LhcI-1 Chlorophyll a-b binding protein, chloroplastic in Chlamydomonas reinhardtii [Q75VZ0]

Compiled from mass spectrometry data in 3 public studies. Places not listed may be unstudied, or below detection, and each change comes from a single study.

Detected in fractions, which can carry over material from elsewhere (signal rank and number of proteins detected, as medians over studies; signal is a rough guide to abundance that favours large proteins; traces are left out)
* cultured cells, thylakoids — #47 of 2200 (1 study)
* chloroplasts, thylakoid membranes — #42 of 380 (1 study)
* cultured cells, membranes — #200 of 1800 (1 study)